# Spleen proteome of aged male mice after injection of young-plasma small extracellular vesicles

Small extracellular vesicles from the plasma of young (2-month-old) male mice were injected intravenously into 21-month-old male C57BL/6J mice seven times over two weeks, and PBS served as the control. The authors propose that microRNAs in these vesicles stimulate PGC-1α and mitochondrial biogenesis. Spleens were compared between the two groups by iTRAQ labelling.

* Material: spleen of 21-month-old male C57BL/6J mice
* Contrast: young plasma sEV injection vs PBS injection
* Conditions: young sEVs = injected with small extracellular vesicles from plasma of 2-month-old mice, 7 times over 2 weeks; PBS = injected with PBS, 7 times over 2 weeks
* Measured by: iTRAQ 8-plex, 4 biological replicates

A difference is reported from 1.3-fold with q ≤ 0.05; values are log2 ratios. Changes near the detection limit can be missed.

Of 4692 proteins compared, 3 were higher and 5 lower in “young sEVs” than in “PBS”.

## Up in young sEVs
Gene name,Accession,Description,Log2 ratio,Replicates agreeing,q
Ces3b,Q8VCU1,Carboxylesterase 3B,+0.9,4/4,0.05
Znf830,Q8R1N0,Zinc finger protein 830,+0.8,4/4,0.05
Rrp7a,Q9D1C9,Ribosomal RNA-processing protein 7 homolog A,+0.7,4/4,0.05

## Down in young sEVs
Gene name,Accession,Description,Log2 ratio,Replicates agreeing,q
Thoc1,Q8R3N6,THO complex subunit 1,-1.2,4/4,0.002
Mrpl4,Q9DCU6,Large ribosomal subunit protein uL4m,-0.9,4/4,0.01
Pcyox1l,Q8C7K6,Prenylcysteine oxidase 1-like,-0.7,4/4,0.05
Epx,P49290,Eosinophil peroxidase,-0.6,4/4,0.05
Lrrc14,Q8VC16,Leucine-rich repeat-containing protein 14,-0.5,4/4,0.05

Eosinophil peroxidase, a granule enzyme specific to eosinophils, is lower, which may reflect a change in the share of eosinophils in the spleen and not a change within cells. Carboxylesterase 3B, which is mainly a liver enzyme, is higher.